PRP22 (Pre-mRNA-splicing factor ATP-dependent RNA helicase PRP22), Saccharomyces cerevisiae [P24384]

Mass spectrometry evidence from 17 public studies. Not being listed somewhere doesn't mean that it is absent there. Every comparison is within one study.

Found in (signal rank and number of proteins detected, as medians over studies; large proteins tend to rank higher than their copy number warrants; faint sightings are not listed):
  cultured cells | rank 1800 of 3800 (13 studies, middle half 1100 to 2200)

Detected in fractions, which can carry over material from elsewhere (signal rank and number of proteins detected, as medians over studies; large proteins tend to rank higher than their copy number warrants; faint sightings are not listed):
  cultured cells, chromatin | rank 520 of 4600 (1 study)

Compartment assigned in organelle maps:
  nucleus | yeast cells

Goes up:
  42 °C for 60 min vs 25 °C, Hsf1-depleted Msn2/4-deleted cells, in Saccharomyces cerevisiae cells: quantified only in Mutant pellet 42C (n=3)
  42 °C for 30 min vs 25 °C, Hsf1-depleted Msn2/4-deleted cells, in Saccharomyces cerevisiae anchor-away strain cells: 1.8-fold (n=3)
  Hsf1 depletion with Msn2/Msn4 deletion vs control strain, at 37 °C for 30 min, in Saccharomyces cerevisiae anchor-away strain cells: 2.2-fold (n=3)

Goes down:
  desiccated and rehydrated soluble fraction vs total lysate, in clarified lysate of Saccharomyces cerevisiae BY4742 cells from log-phase culture: 1.5-fold (n=3)

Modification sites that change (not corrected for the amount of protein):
  S293 phosphorylation (P24384): 8 days of starvation vs exponential growth, both untreated, in Saccharomyces cerevisiae cells grown in SD medium: 4.2-fold lower (n=3)
  S293 phosphorylation (P24384): heat shock vs exponential growth, both untreated, in Saccharomyces cerevisiae cells grown in SD medium: 2.7-fold lower (n=3)
  S293 phosphorylation (P24384): starvation vs exponential growth, in Saccharomyces cerevisiae BY4741 cells: 1.9-fold lower (n=2)